Title: V5H340 (Putative vitellogenin-1), Ixodes ricinus

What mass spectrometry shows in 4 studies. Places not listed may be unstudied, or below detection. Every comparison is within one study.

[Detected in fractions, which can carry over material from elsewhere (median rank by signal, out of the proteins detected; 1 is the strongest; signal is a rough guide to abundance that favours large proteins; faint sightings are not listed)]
- hemolymph plasma, blood plasma: rank 14 of 310 (1 study)

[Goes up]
- arginine kinase RNAi knockdown vs GFP control RNAi [egg clutches of Ixodes ricinus females]: 4.6× (n=3)
- 4 weeks after detachment vs 14 days after detachment [midgut of Ixodes ricinus nymphs]: quantified only in 4 wk after detachment (n=3)
- blood feeding vs serum feeding [midgut of Ixodes ricinus nymphs]: 2.8× (n=3)